## Homo sapiens PCNA Proliferating cell nuclear antigen (entries 1 to 266 of 1331)

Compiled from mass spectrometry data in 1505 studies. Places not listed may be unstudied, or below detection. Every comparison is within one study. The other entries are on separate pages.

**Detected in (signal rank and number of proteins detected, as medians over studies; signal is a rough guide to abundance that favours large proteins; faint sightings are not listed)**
- MOLT-4 cells; no. 30 of 5600 (2 studies, 20 to 41)
- HEK293 Flp-In cells; no. 68 of 8400 (1 study)
- HaCaT cells (Homo sapiens with Human alphaherpesvirus 1); no. 60 of 5800 (1 study)
- U1 cells (Homo sapiens with Human immunodeficiency virus 1); no. 67 of 6400 (1 study)
- lymphoma cell lines; no. 80 of 9100 (1 study)
- telencephalic organoids; no. 65 of 5900 (1 study)
- PL-21 cells; no. 67 of 5700 (1 study)
- Flp-In 293 cells; no. 79 of 7700 (1 study)
- CCRF-CEM cells; no. 55 of 3600 (1 study)
- ALL-SIL cells; no. 59 of 3300 (1 study)
- A431 cells; no. 82 of 6200 (4 studies, 35 to 180)
- HPB-ALL cells; no. 65 of 3200 (1 study)
- SW480 cells; no. 94 of 6500 (9 studies, middle half 86 to 160)
- CD4+ CAR-T cells; no. 85 of 5100 (1 study)
- SUP-T1 cells; no. 62 of 2700 (2 studies, 45 to 79)
- SNU-423 cells; no. 100 of 6600 (1 study)
- OCI-Ly1 cells; no. 110 of 7900 (1 study)
- cultured breast cell line; no. 110 of 6900 (1 study)
- CD8+ CAR-T cells; no. 110 of 6400 (1 study)
- 2-cell embryo; no. 100 of 6100 (1 study)
- P12-ICHIKAWA cells; no. 78 of 3300 (1 study)
- cancer cell lines; no. 120 of 6900 (2 studies, 110 to 120)
- RS4;11 cells; no. 110 of 5800 (1 study)
- HGEK-16 gingival keratinocytes (Homo sapiens with Aggregatibacter actinomycetemcomitans); no. 83 of 3300 (1 study)
- PEER cells; no. 87 of 3400 (1 study)
- LOUCY cells; no. 92 of 3600 (1 study)
- SNU-C5 cells; no. 140 of 8000 (1 study)
- 1321N1 cells; no. 160 of 11000 (1 study)
- SNU-C5 cells (Homo sapiens with Escherichia coli); no. 150 of 9100 (1 study)
- VL-17A cells; no. 120 of 6100 (1 study)
- GP2d cells; no. 120 of 6200 (1 study)
- NALM-6 cells; no. 140 of 8100 (1 study)
- U-937 cells; no. 110 of 4900 (7 studies, 49 to 220)
- KARPAS-45 cells; no. 92 of 3400 (1 study)
- Merkel cell carcinoma xenograft tumor (Homo sapiens with Mus musculus); no. 160 of 11000 (1 study)
- SIG-M5 cells; no. 120 of 5800 (1 study)
- OCI-AML2 cells; no. 120 of 5200 (2 studies, 110 to 120)
- HSB-2 cells; no. 93 of 3300 (1 study)
- WaGa cells (Homo sapiens with Merkel cell polyomavirus); no. 100 of 4200 (1 study)
- Jurkat cells; no. 120 of 5000 (20 studies, middle half 97 to 180)
- IGROV1 cells; no. 120 of 5200 (1 study)
- LS1034 cells; no. 150 of 7900 (1 study)
- HEK293A cells; no. 110 of 4400 (1 study)
- 293T cells (Homo sapiens with Severe acute respiratory syndrome coronavirus 2); no. 150 of 7600 (1 study)
- SW620 cells; no. 120 of 5000 (6 studies, 66 to 240)
- EBC-1 cells; no. 120 of 5000 (2 studies, 74 to 170)
- LX-2 cells; no. 150 of 7300 (2 studies, 140 to 150)
- NB4 cells; no. 120 of 4900 (2 studies, 110 to 140)
- HL-60 cells; no. 120 of 4600 (6 studies, 36 to 220)
- SEM cells; no. 160 of 8100 (1 study)
- SK-MEL-239 cells; no. 120 of 4700 (1 study)
- renal proximal tubular epithelial cells (Homo sapiens with BK polyomavirus); no. 160 of 7500 (1 study)
- urothelial cells (Homo sapiens with BK polyomavirus); no. 160 of 7500 (1 study)
- SK-MEL-2 cells; no. 150 of 6600 (1 study)
- 293T cells; no. 130 of 5400 (2 studies, 110 to 160)
- SD-1 cells; no. 140 of 5700 (1 study)
- urothelial cells; no. 160 of 7500 (1 study)
- HGEK-16 gingival keratinocytes (Homo sapiens with Aggregatibacter aphrophilus); no. 110 of 3300 (1 study)
- A549 cells (Homo sapiens with Influenza B virus); no. 140 of 5300 (1 study)
- T24 cells; no. 120 of 4400 (4 studies, 53 to 530)
- OVCAR-8 cells; no. 140 of 6000 (3 studies, 140 to 200)
- LS180 cells; no. 200 of 11000 (1 study)
- WM239A cells; no. 160 of 7200 (1 study)
- BeWo b30 cells; no. 120 of 4000 (1 study)
- PeTa cells; no. 120 of 3700 (1 study)
- EOL-1 cells; no. 150 of 5900 (1 study)
- renal proximal tubular epithelial cells; no. 170 of 7500 (1 study)
- Panc 10.05 cells; no. 140 of 5500 (1 study)
- KYSE-270 cells; no. 180 of 8300 (1 study)
- SW1463 cells; no. 180 of 8600 (1 study)
- QBI-293 cells; no. 160 of 7000 (1 study)
- high-grade glioma; no. 95 of 2300 (1 study)
- giant cell tumor of bone cells; no. 170 of 7000 (1 study)
- KG-1a cells; no. 150 of 6000 (1 study)
- T-REx-293 cells; no. 170 of 7100 (2 studies, 160 to 170)
- A673 cells; no. 150 of 5900 (2 studies, 110 to 190)
- A549-ACE2 cells; no. 150 of 5700 (3 studies, 110 to 200)
- HGEK-16 gingival keratinocytes (Homo sapiens with Aggregatibacter aphrophilus with Aggregatibacter actinomycetemcomitans); no. 120 of 3300 (1 study)
- HGEK-16 gingival keratinocytes; no. 110 of 3100 (1 study)
- OE19 cells; no. 120 of 3200 (1 study)
- A549 cells (Homo sapiens with Simian adenovirus Y25 with Severe acute respiratory syndrome coronavirus 2); no. 160 of 6400 (1 study)
- A549-ACE2 cells (Homo sapiens with Severe acute respiratory syndrome coronavirus 2); no. 160 of 5700 (3 studies, 110 to 200)
- HUVEC-CS cells; no. 160 of 5900 (1 study)
- pericytes (Homo sapiens with Human immunodeficiency virus 1 with Severe acute respiratory syndrome coronavirus 2); no. 170 of 6500 (1 study)
- JeKo-1 cells; no. 160 of 5500 (1 study)
- EA.hy926 cells; no. 190 of 7900 (2 studies, 180 to 200)
- GSC456 glioblastoma stem cells; no. 180 of 7000 (1 study)
- naive pluripotent stem cells; no. 140 of 4300 (1 study)
- MelJuSo cells; no. 160 of 5000 (2 studies, 64 to 250)
- PNT1A cells; no. 160 of 5300 (1 study)
- MV4-11 cells; no. 180 of 6300 (6 studies, 100 to 540)
- glioma stem cells; no. 190 of 7000 (3 studies, 140 to 230)
- 22Rv1 cells; no. 160 of 5100 (9 studies, middle half 130 to 280)
- KG-1 cells; no. 170 of 6000 (1 study)
- HEK293T cells; no. 150 of 4700 (50 studies, middle half 120 to 230)
- A549-hACE2 cells (Homo sapiens with Severe acute respiratory syndrome coronavirus 2); no. 180 of 6700 (1 study)
- neural progenitor cells; no. 140 of 4000 (6 studies, 59 to 410)
- C1R cells; no. 110 of 2200 (1 study)
- activated CD4+ T cells; no. 130 of 3400 (1 study)
- OMM2.3 cells; no. 130 of 3300 (1 study)
- CaOV3 cells; no. 160 of 5000 (1 study)
- IMR-90 cells; no. 200 of 7500 (1 study)
- A431/CCKBR cells; no. 140 of 3500 (1 study)
- OCI cells; no. 120 of 2900 (1 study)
- iPSC-derived podocytes; no. 130 of 3400 (1 study)
- Ishikawa cells; no. 170 of 5400 (2 studies, 130 to 210)
- pluripotent stem cells; no. 180 of 5600 (1 study)
- pancreatic cancer cell lines; no. 140 of 3500 (1 study)
- A549 cells; no. 180 of 6200 (33 studies, middle half 160 to 240)
- MDA-MB-468 cells; no. 180 of 5600 (5 studies, 150 to 230)
- PLB-985 cells; no. 180 of 5900 (1 study)
- Capan-2 cells; no. 120 of 2400 (3 studies, 88 to 170)
- LN-229 cells; no. 130 of 2900 (1 study)
- SK-MEL-147 cells; no. 210 of 8000 (1 study)
- OCI-AML3 cells; no. 160 of 4300 (3 studies, 150 to 190)
- A549-hACE2 cells; no. 190 of 6700 (1 study)
- HCT116 cells; no. 170 of 5100 (34 studies, middle half 140 to 190)
- BE(2)-C cells; no. 180 of 5400 (2 studies, 97 to 250)
- HEK293 cells; no. 170 of 5300 (54 studies, middle half 110 to 250)
- gastric cancer cell lines; no. 210 of 7500 (1 study)
- MM.1S cells; no. 180 of 5600 (8 studies, middle half 160 to 300)
- OCI-AML5 cells; no. 180 of 5900 (1 study)
- HEL cells; no. 180 of 5500 (1 study)
- HBEC3-KT cells; no. 160 of 4600 (1 study)
- SeAx cells; no. 140 of 3500 (1 study)
- neural stem cells; no. 220 of 8400 (2 studies, 180 to 270)
- HSMM-C3 cells; no. 160 of 4100 (1 study)
- MOLT-16 cells; no. 140 of 3400 (1 study)
- Hep3B2.1-7 cells; no. 200 of 6600 (1 study)
- Mono-Mac-6 cells; no. 190 of 6000 (1 study)
- triple-negative breast cancer cells; no. 120 of 2300 (1 study)
- pancreatic stellate cells; no. 160 of 4200 (1 study)
- T2 cells; no. 170 of 4700 (1 study)
- COR-L24 cells; no. 230 of 8500 (1 study)
- pericytes (Homo sapiens with Severe acute respiratory syndrome coronavirus 2); no. 200 of 6500 (1 study)
- 451Lu cells; no. 160 of 4000 (1 study)
- leukemic stem/progenitor cells; no. 230 of 7800 (1 study)
- EGI-1 cells; no. 200 of 5800 (1 study)
- neural stem cell spheroids; no. 130 of 2600 (1 study)
- T cells; no. 160 of 3700 (7 studies, 98 to 700)
- OPM-2 cells; no. 230 of 8100 (1 study)
- SK-N-BE(2) cells; no. 210 of 6600 (2 studies, 140 to 270)
- Kasumi-1 cells; no. 170 of 4500 (3 studies, 120 to 250)
- HCT-15 cells; no. 200 of 5900 (2 studies, 150 to 250)
- pancreatic ductal adenocarcinoma cells; no. 99 of 1400 (1 study)
- mobilized peripheral blood CD34+ cells; no. 240 of 8300 (1 study)
- Ramos cells; no. 180 of 4500 (5 studies, 80 to 320)
- OECM-1 cells; no. 220 of 6700 (1 study)
- HPAF-II cells; no. 140 of 2700 (3 studies, 70 to 190)
- B-ALL cells; no. 110 of 1800 (1 study)
- osteosarcoma cells; no. 220 of 7100 (1 study)
- CD34+ bone marrow cells; no. 170 of 4100 (1 study)
- ventricular zone; no. 140 of 2600 (1 study)
- MM6 cells; no. 210 of 5900 (1 study)
- DLD-1 cells; no. 170 of 3800 (9 studies, middle half 150 to 210)
- RKO cells; no. 200 of 5200 (9 studies, middle half 170 to 440)
- A549-ACE2 cells (Homo sapiens with Severe acute respiratory syndrome-related coronavirus); no. 200 of 5700 (1 study)
- patient-derived glioblastoma cells; no. 180 of 4100 (1 study)
- MDA-MB-415 cells; no. 180 of 4000 (1 study)
- SNU-387 cells; no. 220 of 6300 (2 studies, 210 to 230)
- trophoblast stem cells; no. 200 of 5200 (2 studies, 180 to 220)
- DAOY cells; no. 210 of 5900 (2 studies, 170 to 260)
- cervical squamous cell carcinoma cells; no. 220 of 6300 (1 study)
- OMM2.5 cells; no. 160 of 3400 (1 study)
- WPMY-1 cells; no. 160 of 3100 (1 study)
- AC16 cells; no. 230 of 6500 (2 studies, 220 to 240)
- SW48 cells; no. 170 of 3400 (1 study)
- ME-1 cells; no. 220 of 5800 (1 study)
- HT-1080 cells; no. 200 of 5000 (5 studies, 140 to 260)
- low-grade serous ovarian cancer cells; no. 170 of 3400 (1 study)
- ES-2 cells; no. 200 of 4800 (1 study)
- embryonic stem cells; no. 240 of 7100 (6 studies, 210 to 430)
- 2102Ep cells; no. 160 of 3200 (1 study)
- LS174T cells; no. 200 of 4700 (2 studies, 190 to 220)
- trophectoderm-like cells; no. 270 of 8600 (1 study)
- HCC1937 cells; no. 190 of 4100 (1 study)
- H1975 cells; no. 160 of 3000 (1 study)
- MUTZ-3 cells; no. 190 of 4200 (1 study)
- C-28/I2 cells; no. 180 of 3800 (1 study)
- SK-N-BE(2) cells (Homo sapiens with Human alphaherpesvirus 3); no. 220 of 5600 (1 study)
- hTERT RPE-1 cells; no. 250 of 7100 (3 studies, 170 to 520)
- SKOV3-IP1 cells; no. 240 of 6300 (1 study)
- UT-7 cells; no. 230 of 5900 (1 study)
- A2780 cells; no. 230 of 6100 (4 studies, 180 to 320)
- MOLM-13 cells; no. 210 of 4800 (4 studies, 160 to 370)
- H1299 cells; no. 260 of 7300 (3 studies, 150 to 420)
- H9 embryonic stem cells; no. 200 of 4600 (1 study)
- Huh-7 Lunet cells; no. 160 of 2700 (1 study)
- A549 cells (Homo sapiens with Severe acute respiratory syndrome coronavirus 2); no. 190 of 4100 (4 studies, 150 to 230)
- SCaBER cells; no. 220 of 5400 (1 study)
- Ewing sarcoma xenograft tumors (Homo sapiens with Mus musculus); no. 230 of 5600 (1 study)
- BJ-5ta cells; no. 250 of 6400 (1 study)
- A375 cells; no. 230 of 5600 (16 studies, middle half 210 to 360)
- LUHMES cells; no. 210 of 4700 (2 studies, 160 to 260)
- hESC-derived organoids; no. 260 of 7200 (1 study)
- SH-SY5Y cells; no. 260 of 7100 (16 studies, middle half 180 to 450)
- MKL-1 cells (Homo sapiens with Merkel cell polyomavirus); no. 190 of 3900 (1 study)
- U251 cells; no. 230 of 5400 (3 studies, 180 to 330)
- hematopoietic stem cells; no. 180 of 3500 (1 study)
- NCI-H1975 cells; no. 230 of 5500 (2 studies, 220 to 250)
- AML cells; no. 240 of 5800 (4 studies, 95 to 520)
- HEK293T cells (Homo sapiens with Severe acute respiratory syndrome coronavirus 2); no. 230 of 5200 (1 study)
- AGS cells; no. 230 of 5300 (3 studies, 190 to 300)
- Expi293F cells; no. 190 of 3400 (1 study)
- HMC3 cells; no. 290 of 8100 (2 studies, 240 to 340)
- Panc-1 cells; no. 240 of 5600 (8 studies, middle half 220 to 270)
- dermal microvascular endothelial cells; no. 260 of 6700 (2 studies, 230 to 290)
- HK-2 cells; no. 220 of 4600 (2 studies, 65 to 370)
- SQ20B cells; no. 180 of 3200 (1 study)
- SaOS-2 cells; no. 240 of 5400 (2 studies, 210 to 270)
- SiHa cells (Homo sapiens with Human papillomavirus type 16); no. 200 of 3900 (1 study)
- HAP1 cells; no. 270 of 7000 (12 studies, middle half 180 to 350)
- BLM cells; no. 280 of 7700 (1 study)
- ECRF24 cells; no. 190 of 3300 (1 study)
- MIA PaCa-2 cells; no. 230 of 5100 (13 studies, middle half 220 to 260)
- A549 cells (Homo sapiens with Influenza A virus); no. 280 of 7100 (4 studies, 120 to 330)
- LM2 cells; no. 280 of 7400 (1 study)
- WM-266-4 cells; no. 160 of 2500 (1 study)
- KBM-7 cells; no. 290 of 7500 (1 study)
- induced regulatory T cells; no. 200 of 3500 (1 study)
- Flp-In T-REx 293 cells; no. 300 of 8300 (1 study)
- blastocyst; no. 250 of 5800 (1 study)
- iPSC-derived astrocytes (Homo sapiens with JC polyomavirus); no. 290 of 7600 (1 study)
- HMEC-1 cells; no. 190 of 3300 (1 study)
- SK-MEL-28 cells; no. 280 of 7000 (2 studies, 230 to 330)
- SF188 cells; no. 180 of 2800 (1 study)
- iPSC-derived midbrain progenitor cells; no. 270 of 6700 (1 study)
- low-density neutrophils; no. 190 of 3200 (1 study)
- bone marrow leukemic blasts; no. 160 of 2200 (1 study)
- HepG2 cells; no. 260 of 5700 (22 studies, middle half 150 to 400)
- SU.86.86 cells; no. 300 of 7900 (1 study)
- H4 neuroglioma cells; no. 200 of 3500 (1 study)
- LPS141 cells; no. 280 of 6600 (1 study)
- ML-2 cells; no. 260 of 5800 (1 study)
- A1847 cells; no. 230 of 4400 (1 study)
- Huh7 cells (Homo sapiens with Severe acute respiratory syndrome coronavirus 2); no. 270 of 5900 (2 studies, 200 to 340)
- LNCaP-abl cells; no. 150 of 1900 (1 study)
- MDA-MB-435 cells; no. 160 of 2000 (1 study)
- SK-N-BE(2)-C cells; no. 240 of 4700 (1 study)
- JHOC-5 cells; no. 290 of 6900 (2 studies, 190 to 400)
- BT-549 cells; no. 270 of 5900 (4 studies, 200 to 350)
- Huh7 cells (Homo sapiens with SARS coronavirus); no. 290 of 6500 (1 study)
- ACHN cells; no. 210 of 3400 (1 study)
- prostate tumor orthograft (Homo sapiens with Mus musculus); no. 200 of 3000 (1 study)
- ChiPS4 cells; no. 220 of 3900 (1 study)
- TEX cells; no. 300 of 6800 (1 study)
- Caco-2 cells; no. 240 of 4500 (7 studies, 180 to 1200)
- vertebra; no. 270 of 5700 (1 study)
- Ewing sarcoma cells; no. 310 of 7300 (1 study)
- JJN-3 cells; no. 340 of 8400 (1 study)
- LP-1 cells; no. 330 of 8100 (1 study)
- fibroblasts (Homo sapiens with Murine respirovirus); no. 310 of 7300 (1 study)
- HFFF2 cells (Homo sapiens with Human betaherpesvirus 5); no. 300 of 6800 (1 study)
- OV81.2 cells; no. 310 of 7200 (1 study)
- KM12SM cells; no. 300 of 6700 (1 study)
- SKM-1 cells; no. 290 of 6000 (1 study)
- prostate cancer cells; no. 310 of 7100 (3 studies, 140 to 750)
- HFFF-TERT fibroblasts (Homo sapiens with Vaccinia virus); no. 310 of 6900 (2 studies, 270 to 360)
- Caco-2 cells (Homo sapiens with Severe acute respiratory syndrome coronavirus 2); no. 270 of 5100 (4 studies, 220 to 540)
- NT2-D1 cells; no. 260 of 4800 (1 study)
- T47D cells; no. 250 of 4300 (8 studies, middle half 210 to 270)
- UM-UC-3 cells; no. 240 of 4100 (2 studies, 190 to 300)
- MAST109 cells; no. 360 of 8700 (1 study)
- MEL202 R625G-DEG cells; no. 340 of 7900 (1 study)
- stem cell-derived islets; no. 260 of 4700 (1 study)
- DU145 cells; no. 310 of 6200 (2 studies, 220 to 400)